## hexR HTH-type transcriptional regulator HexR, Escherichia coli

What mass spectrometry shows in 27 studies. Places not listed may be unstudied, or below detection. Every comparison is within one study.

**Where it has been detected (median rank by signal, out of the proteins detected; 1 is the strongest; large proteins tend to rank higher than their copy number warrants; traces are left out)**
cultured cells (Escherichia coli with Piromyces finnis) [no. 970 of 1600 (1 study)]
cultured cells (Escherichia coli with Escherichia virus T7) [no. 1400 of 2700 (1 study)]
cultured cells [no. 1300 of 2000 (20 studies, middle half 1100 to 1400)]
biofilm [no. 1600 of 2400 (1 study)]

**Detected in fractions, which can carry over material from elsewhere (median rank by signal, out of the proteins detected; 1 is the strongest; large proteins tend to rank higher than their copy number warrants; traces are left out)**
cultured cells, protein aggregates [no. 690 of 2400 (1 study)]

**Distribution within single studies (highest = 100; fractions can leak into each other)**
fractions of cultured cells: membrane vesicles, gradient fraction 2 100, membrane vesicles, gradient fraction 8 94, membrane vesicles 92, membrane vesicles, gradient fraction 11 87, down to membrane vesicles, gradient fraction 5 56

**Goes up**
TMN vs water control — biofilms of Escherichia coli strain Ec775 — 1.6x (n=4)
evolved K4Me2 vs K4e parental strain — engineered formatotrophic Escherichia coli K4 strains — 3.1x (n=3)
stationary phase (22 h) vs exponential phase (3 h) — Escherichia coli BLR(DE3) cells grown in Luria Bertani broth — 3x (n=5)

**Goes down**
editing-deficient IleRS vs wild-type IleRS, both with clpB deletion and valine added — Escherichia coli K-12 cells — 1.8x (n=4)
editing-deficient IleRS vs wild-type IleRS, both with clpB deletion and norvaline added — Escherichia coli K-12 cells — 2x (n=4)
valine added vs no addition, editing-deficient IleRS with clpB deletion — Escherichia coli K-12 cells — 2.1x (n=4)
norvaline added vs no addition, editing-deficient IleRS with clpB deletion — Escherichia coli K-12 cells — 1.8x (n=4); this study has 2 more such comparisons
fur deletion vs wild type, anaerobic growth — uropathogenic Escherichia coli CFT073 cells grown in MOPS glucose minimal medium — 1.6x (n=3)
fur deletion vs wild type, anaerobic growth — Escherichia coli K-12 MG1655 cells grown in MOPS glucose minimal medium — 1.7x (n=3)
fur deletion vs wild type, aerobic growth — Escherichia coli K-12 MG1655 cells grown in MOPS glucose minimal medium — 2x (n=3)
aerobic vs anaerobic growth, wild type — Escherichia coli K-12 MG1655 cells grown in MOPS glucose minimal medium — 1.6x (n=3)
lon E240K suppressor vs rnpA49 parent, both at 30 C — Escherichia coli K-12 MG1655 cultures — 1.4x (n=2)
2,2'-dipyridyl (iron chelation) vs no chelator, in tusA deletion — Escherichia coli BW25113 cells grown anaerobically in LB with nitrate — 1.7x (n=3)
Resc4 expression vs natural metC expression — soluble fraction of E. coli delta metC cells grown in minimal medium to stationary phase — 1.8x (n=3)

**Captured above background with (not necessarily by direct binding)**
phosphohistidine analog probe pull-down vs methyl control probe pull-down — photoaffinity probe streptavidin pull-downs from Escherichia coli K-12 lysate — quantified only in pHis analog probe (n=3)
Resc4 pull-down vs column without bait — soluble lysate of Escherichia coli on Ni-NTA columns — quantified only in Resc4 bait (n=2)